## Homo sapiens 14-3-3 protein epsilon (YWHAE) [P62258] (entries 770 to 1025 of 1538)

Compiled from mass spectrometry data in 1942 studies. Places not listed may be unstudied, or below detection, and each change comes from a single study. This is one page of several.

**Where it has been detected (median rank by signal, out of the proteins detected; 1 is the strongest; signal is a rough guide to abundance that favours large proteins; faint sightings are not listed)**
- HCC38 cells | no. 110 of 960 (1 study)
- skin | no. 160 of 2000 (15 studies, middle half 130 to 190)
- rectal cancer | no. 220 of 4000 (1 study)
- dental pulp | no. 100 of 870 (1 study)
- melanoma | no. 300 of 7300 (3 studies, 170 to 320)
- urothelial tumoroids | no. 220 of 3800 (1 study)
- thyroid | no. 160 of 1900 (3 studies, 18 to 170)
- SNU-387 cells | no. 290 of 6300 (2 studies, 90 to 480)
- SUIT-2.028 cells | no. 150 of 1700 (1 study)
- SaOS-2 cells | no. 270 of 5400 (2 studies, 55 to 480)
- PC-3 and PC-3M cells | no. 190 of 2600 (1 study)
- iris | no. 190 of 2800 (1 study)
- HSC-6 cells | no. 210 of 3200 (1 study)
- breast milk | no. 62 of 270 (2 studies, 42 to 82)
- sweat | no. 110 of 920 (2 studies, 110 to 120)
- breast lobules | no. 110 of 900 (1 study)
- outer annulus fibrosus | no. 150 of 1500 (1 study)
- 92-1 cells | no. 210 of 2900 (1 study)
- oral squamous cell carcinoma | no. 260 of 4600 (1 study)
- MKN45 cells | no. 190 of 2400 (1 study)
- bile duct | no. 200 of 2800 (2 studies, 110 to 300)
- embryo | no. 130 of 1200 (1 study)
- dermis | no. 190 of 2300 (3 studies, 82 to 430)
- IGROV1 cells | no. 280 of 5200 (1 study)
- neural retina | no. 110 of 810 (1 study)
- kidney cortex | no. 220 of 3100 (3 studies, 120 to 280)
- SeAx cells | no. 230 of 3500 (1 study)
- CHLA-266 cells | no. 210 of 2700 (1 study)
- C1R cells | no. 190 of 2200 (1 study)
- glomeruli | no. 110 of 790 (5 studies, 49 to 220)
- HFE145 cells | no. 200 of 2400 (1 study)
- gingival crevicular fluid (Homo sapiens with microbial community) | no. 200 of 2500 (1 study)
- tear fluid and conjunctival cells | no. 140 of 1100 (1 study)
- pericytes | no. 340 of 6500 (1 study)
- mature scar | no. 160 of 1400 (1 study)
- bronchoalveolar lavage fluid (Homo sapiens with Severe acute respiratory syndrome coronavirus 2) | no. 110 of 720 (1 study)
- skeletal muscle | no. 200 of 2100 (17 studies, middle half 180 to 200)
- pericytes (Homo sapiens with Human immunodeficiency virus 1 with Severe acute respiratory syndrome coronavirus 2) | no. 340 of 6500 (1 study)
- occipital artery | no. 280 of 4200 (1 study)
- appendix | no. 190 of 2000 (1 study)
- MDA-MB-435 cells | no. 190 of 2000 (1 study)
- urinary bladder | no. 240 of 3100 (2 studies, 170 to 310)
- tumor-associated macrophages | no. 290 of 4700 (2 studies, 200 to 390)
- amniotic fluid cells | no. 180 of 1800 (3 studies, 130 to 570)
- sputum | no. 130 of 960 (5 studies, 66 to 190)
- NCI-H292 cells | no. 200 of 2000 (1 study)
- temporal artery | no. 280 of 4200 (1 study)
- EGI-1 cells | no. 340 of 5800 (1 study)
- gingiva | no. 170 of 1400 (1 study)
- MEG-01 cells | no. 380 of 7300 (2 studies, 130 to 640)
- proximal colon | no. 180 of 1600 (1 study)
- HEK293T cells (Homo sapiens with Human immunodeficiency virus 1) | no. 130 of 800 (1 study)
- OVSAHO cells | no. 320 of 5000 (1 study)
- thrombus | no. 190 of 1800 (2 studies, 74 to 310)
- terminal ileum | no. 180 of 1500 (1 study)
- distal colon | no. 180 of 1600 (1 study)
- induced hepatocytes | no. 350 of 5900 (1 study)
- RMG-1 cells | no. 240 of 2500 (1 study)
- uterosacral ligament | no. 140 of 870 (1 study)
- cartilage | no. 120 of 620 (1 study)
- left atrial appendage | no. 220 of 2200 (1 study)
- cytotrophoblast progenitor cells | no. 260 of 2900 (1 study)
- medulla-derived Silk-Ovarioids | no. 120 of 580 (1 study)
- CD4+CCR6+ T cells | no. 340 of 5000 (1 study)
- K029A cells | no. 400 of 6600 (1 study)
- breast | no. 230 of 2300 (6 studies, 42 to 720)
- OV231 cells | no. 410 of 7200 (1 study)
- naive T cells | no. 360 of 5400 (1 study)
- kidney tubules | no. 350 of 5000 (1 study)
- ES-2 cells | no. 340 of 4800 (1 study)
- pericytes (Homo sapiens with Severe acute respiratory syndrome coronavirus 2) | no. 400 of 6500 (1 study)
- ileal surface epithelium | no. 160 of 1100 (1 study)
- abdominal aorta | no. 120 of 600 (1 study)
- primary hepatocytes | no. 360 of 4900 (3 studies, 63 to 380)
- skull bone marrow | no. 340 of 4300 (1 study)
- sonicate fluid | no. 230 of 1900 (2 studies, 170 to 280)
- CD8+ CAR-T cells | no. 420 of 6400 (1 study)
- UPMM3 cells | no. 300 of 3200 (1 study)
- TIG-3 cells | no. 440 of 6700 (1 study)
- 1411H cells | no. 250 of 2100 (1 study)
- B cells | no. 300 of 2900 (3 studies, 130 to 350)
- SCC-25 cells | no. 320 of 3300 (1 study)
- D283 Med cells | no. 550 of 9600 (1 study)
- placental villi (Homo sapiens with Zika virus) | no. 320 of 3200 (1 study)
- blood neutrophils | no. 330 of 3500 (10 studies, middle half 260 to 400)
- bile | no. 250 of 2000 (2 studies, 190 to 320)
- NIH:OVCAR-3 cells | no. 400 of 4900 (1 study)
- arterial media | no. 150 of 670 (1 study)
- cortical plate | no. 290 of 2600 (1 study)
- CaOV3 cells | no. 410 of 5000 (1 study)
- Tig120 fibroblasts | no. 340 of 3500 (1 study)
- cortex-derived Silk-Ovarioids | no. 140 of 580 (1 study)
- ACH-3P cells | no. 300 of 2600 (1 study)
- PEO1 cells | no. 470 of 6300 (1 study)
- mammary gland | no. 180 of 950 (1 study)
- endometrial organoids | no. 200 of 1100 (1 study)
- intestinal organoids | no. 210 of 1200 (2 studies, 56 to 370)
- carotid atherosclerotic plaque | no. 340 of 3000 (2 studies, 120 to 550)
- hair shaft | no. 130 of 440 (2 studies, 120 to 140)
- saliva (microbial community with Homo sapiens) | no. 210 of 1100 (1 study)
- inner annulus fibrosus | no. 200 of 970 (1 study)
- NCH82 cells | no. 320 of 2600 (1 study)
- vertebra bone marrow | no. 460 of 5400 (1 study)
- low-grade serous ovarian cancer cells | no. 370 of 3400 (1 study)
- bone marrow stromal cells | no. 340 of 2800 (2 studies, 34 to 640)
- liver spheroids | no. 390 of 3700 (2 studies, 270 to 510)
- MO3.13 cells | no. 270 of 1800 (4 studies, 36 to 500)
- carotid artery | no. 230 of 1200 (2 studies, 170 to 290)
- trophectoderm-like cells | no. 610 of 8600 (1 study)
- endothelial cells | no. 340 of 2700 (2 studies, 250 to 420)
- uterine fluid | no. 320 of 2400 (1 study)
- gingival crevicular fluid | no. 200 of 880 (1 study)
- pelvis bone marrow | no. 490 of 5500 (1 study)
- duodenum | no. 240 of 1300 (2 studies, 200 to 290)
- nucleus pulposus | no. 190 of 830 (1 study)
- regulatory T cells | no. 370 of 3100 (1 study)
- nasopharyngeal swab (Homo sapiens with Severe acute respiratory syndrome coronavirus 2) | no. 67 of 100 (1 study)
- wound fluid | no. 180 of 750 (1 study)
- stem cell-derived cerebral organoids | no. 510 of 5600 (1 study)
- NP/inner annulus fibrosus | no. 220 of 990 (1 study)
- CHP-212 cells | no. 300 of 1900 (1 study)
- jaw bone | no. 95 of 190 (1 study)
- HFF cells infected with parasites (Toxoplasma gondii with Homo sapiens) | no. 450 of 4000 (1 study)
- vertebral bone | no. 140 of 360 (1 study)
- ventricular zone | no. 380 of 2600 (1 study)
- olfactory neuroepithelial cells | no. 400 of 2900 (1 study)
- placental villi | no. 430 of 3200 (1 study)
- fibroblasts (Homo sapiens with Human betaherpesvirus 5) | no. 640 of 6900 (1 study)
- N/TERT-1 keratinocytes | no. 650 of 6900 (1 study)
- saliva | no. 220 of 740 (11 studies, middle half 180 to 290)
- peritoneum | no. 140 of 320 (1 study)
- BPH1 cells | no. 320 of 1600 (1 study)
- follicular fluid | no. 250 of 980 (1 study)
- small intestine epithelium | no. 240 of 890 (1 study)
- cervix | no. 180 of 460 (1 study)
- OMM2.3 cells | no. 470 of 3300 (1 study)
- AMO-1 cells | no. 520 of 3900 (2 studies, 14 to 1000)
- myospheres | no. 420 of 2500 (1 study)
- CD8+ T cell clones | no. 460 of 2800 (1 study)
- WM989-A6-G3 cells | no. 150 of 280 (1 study)
- conventional CD4+ T cells | no. 480 of 3000 (1 study)
- RT-112 cells | no. 450 of 2600 (2 studies, 360 to 540)
- iPSC-derived endothelial cells | no. 730 of 6700 (1 study)
- gastric tumor tissue | no. 340 of 1500 (1 study)
- vestibular schwannoma | no. 200 of 530 (1 study)
- gastric tumor tissue immune cells | no. 360 of 1600 (1 study)
- OSU-CLL cells | no. 260 of 840 (1 study)
- metastatic tumor | no. 410 of 2100 (1 study)
- CD3+ T cells | no. 500 of 3100 (1 study)
- SW1710 cells | no. 460 of 2500 (1 study)
- 3D bone model | no. 560 of 3300 (1 study)
- articular cartilage | no. 250 of 630 (3 studies, 180 to 280)
- NUGC-4 cells | no. 490 of 2300 (1 study)
- leukocytes | no. 300 of 880 (1 study)
- gastric tumor stroma | no. 410 of 1500 (1 study)
- VL-17A cells | no. 840 of 6100 (1 study)
- sural nerve | no. 340 of 920 (1 study)
- cerebral thrombus | no. 260 of 530 (1 study)
- peripheral nerve | no. 240 of 450 (1 study)
- kidney perfusate | no. 200 of 310 (1 study)
- thoracic aorta | no. 960 of 6800 (1 study)
- blood plasma | no. 350 of 840 (7 studies, 320 to 780)
- urine | no. 430 of 1300 (10 studies, middle half 350 to 500)
- intermediate monocytes | no. 800 of 4100 (1 study)
- umbilical artery | no. 290 of 500 (1 study)
- MCF7-TR cells | no. 470 of 1300 (1 study)
- vitreous humor | no. 320 of 560 (3 studies, 140 to 360)
- chorionic villi | no. 450 of 1100 (2 studies, 140 to 770)
- surgical drain fluid | no. 560 of 1700 (1 study)
- lung fibroblasts on scaffold | no. 270 of 390 (1 study)
- dental plaque (microbial community with Homo sapiens) | no. 730 of 2500 (1 study)
- drain fluid | no. 570 of 1500 (1 study)
- VM-Cub-1 cells | no. 730 of 2400 (1 study)
- blood serum | no. 340 of 520 (3 studies, 260 to 340)
- vagina (microbial community with Homo sapiens) | no. 340 of 520 (1 study)
- aqueous humor | no. 420 of 780 (5 studies, 350 to 510)
- synovial fluid | no. 340 of 490 (1 study)
- cerebrospinal fluid | no. 520 of 1000 (15 studies, middle half 330 to 660)
- coronary artery | no. 580 of 880 (1 study)
- intervertebral disc | no. 750 of 1400 (1 study)
- feces (microbial community with Homo sapiens) | no. 1800 of 3000 (1 study)

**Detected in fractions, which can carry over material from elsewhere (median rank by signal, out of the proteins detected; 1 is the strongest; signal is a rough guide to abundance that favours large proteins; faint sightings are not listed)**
- brain microvascular endothelial cells, culture medium | no. 1 of 1700 (1 study)
- DOK cells, migrasomes | no. 3 of 2300 (1 study)
- iPSC-derived motor neurons, synaptosomes | no. 5 of 3300 (1 study)
- neuroblastoma tumoroids, culture medium | no. 5 of 1200 (1 study)
- NB-EBC1 cells, plasma membrane | no. 11 of 5000 (1 study)
- HEK293T cells, virus-like particles | no. 2 of 150 (1 study)
- BEAS-2B cells, cytoplasm | no. 10 of 3800 (1 study)
- NBL-S cells, plasma membrane | no. 12 of 4800 (1 study)
- NLF cells, plasma membrane | no. 14 of 4300 (1 study)
- MHCC97L cells, culture medium | no. 9 of 1100 (1 study)
- hippocampus, lysis buffer extract | no. 18 of 4300 (1 study)
- amniotic epithelial cells, culture medium | no. 9 of 890 (1 study)
- BLaER1 cells, chromatin | no. 21 of 4800 (1 study)
- SH-SY5Y cells, plasma membrane | no. 21 of 4600 (1 study)
- HepaRG cells, culture medium | no. 8 of 640 (1 study)
- HEK293 cells, cytosol | no. 15 of 2200 (2 studies, 7 to 23)
- MDA-MB-231 cells, cytosol | no. 21 of 4200 (1 study)
- pancreatic stellate cells, culture medium | no. 15 of 2100 (1 study)
- BxPC-3 cells, culture medium | no. 17 of 2600 (1 study)
- LAPC-4 cells, extracellular vesicles | no. 28 of 5600 (1 study)
- cerebral cortex, synaptoneurosomes | no. 28 of 5400 (1 study)
- HEK293 cells, soluble fraction | no. 27 of 4300 (1 study)
- substantia nigra, neuromelanin granules | no. 18 of 1800 (1 study)
- brain white matter, myelin | no. 29 of 4600 (1 study)
- naive pluripotent stem cells, chromatin | no. 33 of 5600 (1 study)
- MIA PaCa-2 cells, culture medium | no. 23 of 2500 (3 studies, 12 to 130)
- white matter, extracellular vesicles | no. 28 of 3500 (1 study)
- HEK293 cells, culture medium | no. 21 of 1900 (2 studies, 18 to 24)
- K562 cells, lysosomal insoluble fraction | no. 29 of 3600 (1 study)
- IMR-5 cells, plasma membrane | no. 33 of 4500 (1 study)
- MIA PaCa-2 cells, soluble fraction | no. 22 of 2000 (1 study)
- BEAS-2B cells, nucleus | no. 30 of 3600 (1 study)
- iPSC-derived astrocytes, extracellular vesicles | no. 31 of 3600 (1 study)
- 16HBE14o- cells, microvesicles (Homo sapiens with Mycobacteroides abscessus) | no. 36 of 4500 (1 study)
- fetal cortex cerebroids, cellular CHAPS-soluble fraction | no. 28 of 2700 (1 study)
- Expi293F cells, extracellular vesicles | no. 29 of 2900 (1 study)
- pancreatic ductal adenocarcinoma cells, secretome | no. 31 of 3100 (1 study)
- NGP cells, plasma membrane | no. 43 of 5500 (1 study)
- Ewing sarcoma xenograft tumors, plasma membrane (Homo sapiens with Mus musculus) | no. 26 of 1800 (1 study)
- HPDE cells, culture medium | no. 27 of 2000 (1 study)
- iPSC-derived cardiomyocytes, culture medium | no. 24 of 1500 (1 study)
- retina, lysis buffer extract | no. 41 of 4400 (1 study)
- myotubes, culture medium | no. 31 of 2500 (1 study)
- DiFi cells, supermeres | no. 21 of 1100 (2 studies, 8 to 34)
- MCF7 cells, nucleus | no. 20 of 980 (1 study)
- fibroblasts, cytosol | no. 51 of 6100 (1 study)
- prostate cancer cells, culture medium | no. 40 of 3600 (2 studies, 23 to 56)
- SW480 cells, culture medium | no. 40 of 3700 (2 studies, 10 to 70)
- JEG-3 cells, extracellular vesicles (Homo sapiens with Zika virus) | no. 27 of 1600 (1 study)
- U937 cells, culture medium | no. 31 of 2100 (1 study)
- glioblastoma cells, culture medium | no. 34 of 2300 (2 studies, 18 to 49)
- Man-13 embryonic stem cells, culture medium | no. 34 of 2300 (1 study)
- frontal cortex, high-speed pellet | no. 24 of 1100 (1 study)
- spinal microtissues, culture medium | no. 21 of 830 (1 study)
- induced pluripotent stem cells, culture medium | no. 29 of 1600 (1 study)
- placenta, culture medium | no. 14 of 360 (1 study)
- 3D bone model, culture medium | no. 35 of 2300 (1 study)
- fibroblasts, cytosol (Homo sapiens with Murine respirovirus) | no. 57 of 5900 (1 study)
- neuroblastoma xenograft, plasma membrane | no. 50 of 4300 (1 study)
- THP-1 cells, culture medium | no. 34 of 2000 (1 study)
- H1650 cells, culture medium | no. 21 of 730 (1 study)
- HIPEC cells, extracellular vesicles | no. 37 of 2200 (1 study)
- MIA PaCa-2 cells, membranes | no. 38 of 2300 (1 study)
- lung, soluble fraction | no. 38 of 2300 (1 study)
- iPSC-derived astrocytes, extracellular vesicles (Homo sapiens with JC polyomavirus) | no. 48 of 3600 (1 study)
- retina, RIPA buffer extract | no. 54 of 4600 (1 study)
- amniotic mesenchymal stem cells, culture medium | no. 25 of 970 (1 study)
- 16HBE14o- cells, microvesicles | no. 50 of 3800 (1 study)
- OMM2.5 cells, extracellular vesicles | no. 33 of 1600 (1 study)
- H1299 cells, extracellular vesicles | no. 21 of 640 (1 study)
- prefrontal cortex, large extracellular vesicles | no. 27 of 1100 (1 study)
- SiHa cells, cytoplasm | no. 39 of 2200 (1 study)
- HUVEC, extracellular vesicles (Homo sapiens with Zika virus) | no. 22 of 660 (1 study)
- WI-26 fibroblasts, culture medium | no. 38 of 2000 (1 study)
- HIPEC cells, extracellular vesicles (Homo sapiens with Human betaherpesvirus 5) | no. 41 of 2300 (1 study)